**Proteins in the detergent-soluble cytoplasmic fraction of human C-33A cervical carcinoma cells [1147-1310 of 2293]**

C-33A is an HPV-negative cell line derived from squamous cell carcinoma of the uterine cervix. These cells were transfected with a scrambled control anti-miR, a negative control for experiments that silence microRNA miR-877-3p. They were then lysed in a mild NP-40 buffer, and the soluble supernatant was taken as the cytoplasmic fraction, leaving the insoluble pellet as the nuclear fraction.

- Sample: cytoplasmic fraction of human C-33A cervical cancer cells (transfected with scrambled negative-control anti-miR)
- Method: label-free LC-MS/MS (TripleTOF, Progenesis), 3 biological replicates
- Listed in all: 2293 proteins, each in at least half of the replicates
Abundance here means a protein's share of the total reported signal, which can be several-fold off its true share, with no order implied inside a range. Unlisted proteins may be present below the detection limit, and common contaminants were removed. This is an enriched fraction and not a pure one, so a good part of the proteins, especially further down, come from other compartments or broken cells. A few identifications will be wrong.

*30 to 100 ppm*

| gene | name |
| --- | --- |
| AIP | AH receptor-interacting protein |
| AK9 | Adenylate kinase 9 |
| ANKZF1 | tRNA endonuclease ANKZF1 |
| AP1B1 | AP-1 complex subunit beta-1 |
| AP1M1 | AP-1 complex subunit mu-1 |
| ARF4 | ADP-ribosylation factor 4 |
| ARFGAP1 | ADP-ribosylation factor GTPase-activating protein 1 |
| ARPC4 | Actin-related protein 2/3 complex subunit 4 |
| ATG4B | Cysteine protease ATG4B |
| ATP1B3 | Sodium/potassium-transporting ATPase subunit beta-3 |
| ATP5F1D | ATP synthase F(1) complex subunit delta, mitochondrial |
| BCAP31 | B-cell receptor-associated protein 31 |
| BRAT1 | Integrator complex assembly factor BRAT1 |
| C4A/C4B | Complement C4-A |
| CAPN2 | Calpain-2 catalytic subunit |
| CAPZA2 | F-actin-capping protein subunit alpha-2 |
| CDC5L | Cell division cycle 5-like protein |
| CDV3 | Protein CDV3 homolog |
| CELF1 | CUGBP Elav-like family member 1 |
| CHERP | Calcium homeostasis endoplasmic reticulum protein |
| COG7 | Conserved oligomeric Golgi complex subunit 7 |
| COPZ1 | Coatomer subunit zeta-1 |
| COX5B | Cytochrome c oxidase subunit 5B, mitochondrial |
| CPNE1 | Copine-1 |
| CSNK2A1 | Casein kinase II subunit alpha |
| CYB5B | Cytochrome b5 type B |
| CYB5R3 | NADH-cytochrome b5 reductase 3 |
| DAP3 | Small ribosomal subunit protein mS29 |
| DCK | Deoxycytidine kinase |
| DCTD | Deoxycytidylate deaminase |
| DDX21 | Nucleolar RNA helicase 2 |
| DDX23 | Probable ATP-dependent RNA helicase DDX23 |
| DFFA | DNA fragmentation factor subunit alpha |
| DIABLO | Diablo IAP-binding mitochondrial protein |
| DIAPH2/PARD3 | Protein diaphanous homolog 2 |
| DPM1 | Dolichol-phosphate mannosyltransferase subunit 1 |
| DPYSL5 | Dihydropyrimidinase-related protein 5 |
| DTYMK | Thymidylate kinase |
| ECI2 | Enoyl-CoA delta isomerase 2 |
| EEF1E1 | Eukaryotic translation elongation factor 1 epsilon-1 |
| EFHD1/EFHD2 | EF-hand domain-containing protein D1 |
| EHD1/BRAP | EH domain-containing protein 1 |
| EIF2AK2 | Interferon-induced, double-stranded RNA-activated protein kinase |
| ELAC2 | Zinc phosphodiesterase ELAC protein 2 |
| EMD | Emerin |
| EPN3 | Epsin-3 |
| EXOSC9 | Exosome complex component RRP45 |
| FAF2 | FAS-associated factor 2 |
| FASTKD2 | FAST kinase domain-containing protein 2, mitochondrial |
| FECH | Ferrochelatase, mitochondrial |
| FTH1 | Ferritin heavy chain |
| FTO | Alpha-ketoglutarate-dependent dioxygenase FTO |
| GFM1 | Elongation factor G, mitochondrial |
| GFPT1/EPG5 | Glutamine--fructose-6-phosphate aminotransferase [isomerizing] 1 |
| GIGYF2 | GRB10-interacting GYF protein 2 |
| GNB1 | Guanine nucleotide-binding protein G(I)/G(S)/G(T) subunit beta-1 |
| GOLGA4 | Golgin subfamily A member 4 |
| GRPEL1 | GrpE protein homolog 1, mitochondrial |
| GSN | Gelsolin |
| GSTK1 | Glutathione S-transferase kappa 1 |
| GYS1 | Glycogen [starch] synthase, muscle |
| H1-5 | Histone H1.5 |
| HDAC2 | Histone deacetylase 2 |
| HDDC2 | 5'-deoxynucleotidase HDDC2 |
| HEBP1 | Heme-binding protein 1 |
| HELZ2 | 3'-5' exoribonuclease HELZ2 |
| HMGCS1 | Hydroxymethylglutaryl-CoA synthase, cytoplasmic |
| HSD17B12 | Very-long-chain 3-oxoacyl-CoA reductase |
| HSDL2 | Hydroxysteroid dehydrogenase-like protein 2 |
| HSPA14 | Heat shock 70 kDa protein 14 |
| IGF2BP2 | Insulin-like growth factor 2 mRNA-binding protein 2 |
| ILK | Scaffold protein ILK |
| ILVBL | 2-hydroxyacyl-CoA lyase 2 |
| IPO11/MCF2 | Importin-11 |
| ISG15 | Ubiquitin-like protein ISG15 |
| KEAP1 | Kelch-like ECH-associated protein 1 |
| LANCL1 | Glutathione S-transferase LANCL1 |
| LSM12 | Protein LSM12 |
| MAN2C1 | Alpha-mannosidase 2C1 |
| MANF | Mesencephalic astrocyte-derived neurotrophic factor |
| MAP1S | Microtubule-associated protein 1S |
| MAP2K1 | Dual specificity mitogen-activated protein kinase kinase 1 |
| MESD | LRP chaperone MESD |
| MMS19 | MMS19 nucleotide excision repair protein homolog |
| MRPL19/REPIN1 | Large ribosomal subunit protein bL19m |
| MRPL28 | Large ribosomal subunit protein bL28m |
| MRPL58 | Large ribosomal subunit protein mL62 |
| MT-ATP6 | ATP synthase F(0) complex subunit a |
| MTOR | Serine/threonine-protein kinase mTOR |
| NCAPG | Condensin complex subunit 3 |
| NCOR1 | Nuclear receptor corepressor 1 |
| NDUFA9 | NADH dehydrogenase [ubiquinone] 1 alpha subcomplex subunit 9, mitochondrial |
| NDUFV1 | NADH dehydrogenase [ubiquinone] flavoprotein 1, mitochondrial |
| NEB | Nebulin |
| NELFCD | Negative elongation factor C/D |
| NME1 | Nucleoside diphosphate kinase A |
| NOB1 | RNA-binding protein NOB1 |
| NUFIP2 | FMR1-interacting protein NUFIP2 |
| NUP188 | Nucleoporin NUP188 |
| OCIAD1 | OCIA domain-containing protein 1 |
| PABPN1 | Polyadenylate-binding protein 2 |
| PBDC1 | Protein PBDC1 |
| PCBD1 | Pterin-4-alpha-carbinolamine dehydratase |
| PDCL3 | Phosducin-like protein 3 |
| PEPD | Xaa-Pro dipeptidase |
| PES1 | Pescadillo homolog |
| PGRMC1/PGRMC2 | Membrane-associated progesterone receptor component 1 |
| PITRM1 | Presequence protease, mitochondrial |
| PKD1 | Polycystin-1 |
| PLIN3 | Perilipin-3 |
| PLS3 | Plastin-3 |
| PM20D2 | Xaa-Arg dipeptidase |
| PNN | Pinin |
| POLDIP2 | Polymerase delta-interacting protein 2 |
| POLR1C | DNA-directed RNA polymerases I and III subunit RPAC1 |
| POLR2E | DNA-directed RNA polymerases I, II, and III subunit RPABC1 |
| PPP1R8 | Nuclear inhibitor of protein phosphatase 1 |
| PRPF4 | U4/U6 small nuclear ribonucleoprotein Prp4 |
| PRPSAP1 | Phosphoribosyl pyrophosphate synthase-associated protein 1 |
| PSMG3 | Proteasome assembly chaperone 3 |
| PYCR2 | Pyrroline-5-carboxylate reductase 2 |
| RBMX | RNA-binding motif protein, X chromosome |
| RFC5 | Replication factor C subunit 5 |
| RPL32 | Large ribosomal subunit protein eL32 |
| RPS29 | Small ribosomal subunit protein uS14 |
| SCFD1 | Sec1 family domain-containing protein 1 |
| SCRN1 | Secernin-1 |
| SDCBP | Syntenin-1 |
| SEC61A1 | Protein transport protein Sec61 subunit alpha isoform 1 |
| SKIC8 | Superkiller complex protein 8 |
| SLC25A11 | Mitochondrial 2-oxoglutarate/malate carrier protein |
| SLC25A13 | Electrogenic aspartate/glutamate antiporter SLC25A13, mitochondrial |
| SLC25A24 | Mitochondrial adenyl nucleotide antiporter SLC25A24 |
| SNRPA | U1 small nuclear ribonucleoprotein A |
| SNW1 | SNW domain-containing protein 1 |
| SNX6 | Sorting nexin-6 |
| SPATA24 | Spermatogenesis-associated protein 24 |
| SPECC1L | Cytospin-A |
| SPR | Sepiapterin reductase |
| SRRT | Serrate RNA effector molecule homolog |
| STT3A | Dolichyl-diphosphooligosaccharide--protein glycosyltransferase subunit STT3A |
| SYAP1 | Synapse-associated protein 1 |
| TACO1 | Translational activator of cytochrome c oxidase 1 |
| TCHH | Trichohyalin |
| TECR | Very-long-chain enoyl-CoA reductase |
| THOP1 | Thimet oligopeptidase |
| TM9SF2 | Transmembrane 9 superfamily member 2 |
| TNPO2 | Transportin-2 |
| TOMM22 | Mitochondrial import receptor subunit TOM22 homolog |
| TOMM70 | Mitochondrial import receptor subunit TOM70 |
| TOR1AIP1 | Torsin-1A-interacting protein 1 |
| TRIP12 | E3 ubiquitin-protein ligase TRIP12 |
| TXLNA | Alpha-taxilin |
| UBE2O | (E3-independent) E2 ubiquitin-conjugating enzyme |
| UBLCP1 | Ubiquitin-like domain-containing CTD phosphatase 1 |
| UBXN6 | UBX domain-containing protein 6 |
| UCHL5 | Ubiquitin carboxyl-terminal hydrolase isozyme L5 |
| UFC1 | Ubiquitin-fold modifier-conjugating enzyme 1 |
| UNC119B | Protein unc-119 homolog B |
| USP11/USP4 | Ubiquitin carboxyl-terminal hydrolase 11 |
| XPNPEP1 | Xaa-Pro aminopeptidase 1 |
| YBX3 | Y-box-binding protein 3 |
| YTHDC2 | 3'-5' RNA helicase YTHDC2 |
| ZNF438 | Zinc finger protein 438 |